**Emc3 – ER membrane protein complex subunit 3 in Rattus norvegicus**

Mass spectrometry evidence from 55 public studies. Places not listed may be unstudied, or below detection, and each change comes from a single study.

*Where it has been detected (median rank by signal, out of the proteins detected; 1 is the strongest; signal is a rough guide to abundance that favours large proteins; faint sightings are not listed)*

• prostate | #760 of 3900 (1 study)
• biotube graft | #730 of 1600 (1 study)
• Sertoli cells | #1500 of 4400 (1 study)
• INS-1 832/13 cells | #1300 of 3200 (1 study)
• INS-1E cells | #1800 of 6300 (2 studies, 1600 to 2100)
• cultured neuronal cells | #1900 of 6300 (1 study)
• submandibular gland | #1700 of 4700 (1 study)
• frontal cortex | #2100 of 5800 (2 studies, 1800 to 2300)
• primary hepatocytes | #1300 of 2200 (1 study)
• cerebral cortex | #1700 of 3900 (1 study)
• kidney tubules | #2200 of 5900 (1 study)
• PC12 cells | #1700 of 3600 (1 study)
• glomerulus | #2300 of 6200 (1 study)
• RCS cells | #1700 of 3400 (1 study)
• astrocytes | #1800 of 3700 (1 study)
• liver | #1800 of 3600 (8 studies, middle half 1700 to 2000)
• heart ventricle | #1400 of 2100 (1 study)
• NR8383 cells | #2400 of 6000 (1 study)
• cardiomyocytes | #1800 of 3500 (2 studies, 790 to 2900)
• trigeminal ganglion | #2300 of 4800 (1 study)
• heart left ventricle | #2100 of 3900 (1 study)
• atrial cardiomyocytes | #2300 of 4400 (1 study)
• cardiomyocyte-neuron co-culture | #1700 of 2500 (1 study)
• kidney | #3000 of 7600 (2 studies, 2900 to 3200)
• cortical neurons | #2400 of 4700 (1 study)
• spinal cord | #2700 of 5500 (4 studies, 1500 to 4400)
• heart | #2800 of 5500 (4 studies, 1300 to 3800)
• cerebellum molecular layer | #2800 of 5100 (1 study)
• spermatocytes | #2700 of 4300 (1 study)
• INS-1 cells | #2900 of 5000 (1 study)
• left ventricle | #3200 of 5400 (1 study)
• spermatids | #2900 of 4200 (1 study)
• left atrium | #3300 of 5600 (1 study)
• neurointermediate lobe of pituitary | #3800 of 7400 (2 studies, 3700 to 3900)
• medial amygdala | #3000 of 4500 (1 study)
• right atrium | #3400 of 5700 (1 study)
• cerebellar white matter | #3200 of 4900 (1 study)
• hippocampus | #3900 of 6800 (4 studies, 2600 to 4800)
• bone marrow mesenchymal stromal cells | #4100 of 7300 (1 study)

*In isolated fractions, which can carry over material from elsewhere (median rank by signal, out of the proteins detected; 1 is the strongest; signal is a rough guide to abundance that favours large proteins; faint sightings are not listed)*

• INS-1E cells, membranes | #930 of 9300 (1 study)
• L6 myoblasts, membranes | #790 of 6200 (1 study)
• frontal cortex, synaptosomes | #1100 of 6700 (1 study)
• liver, microsomes | #1100 of 5400 (1 study)

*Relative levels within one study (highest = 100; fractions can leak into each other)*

• fractions of INS-1E cells: membranes 100, whole 38, nucleus 21

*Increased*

• angiotumoroids of primary rat breast tumor cells co-cultured with adipose-derived microvascular fragments in low-attachment culture vs spheroids of primary rat breast tumor cells grown in low-attachment culture; angiotumoroid (tumor cells plus microvascular fragments) vs tumor cell spheroid: 1.6x (n=4)
• angiotumoroids of primary rat breast tumor cells co-cultured with adipose-derived microvascular fragments in low-attachment culture vs spheroids of rat adipose-derived microvascular fragments grown in low-attachment culture; angiotumoroid (tumor cells plus microvascular fragments) vs microvascular fragment spheroid: 1.5x (n=4)

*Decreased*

• membrane-enriched fraction of rat L6 myoblast cell line differentiated into myotubes; 3 days of differentiation vs undifferentiated myoblasts: 1.3x (n=3)

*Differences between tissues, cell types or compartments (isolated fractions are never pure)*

• Rattus norvegicus INS-1E cells; membrane fraction vs total lysate: 2.1x higher (n=3)
• Rattus norvegicus INS-1E cells; nucleus vs total lysate: 1.9x lower (n=3)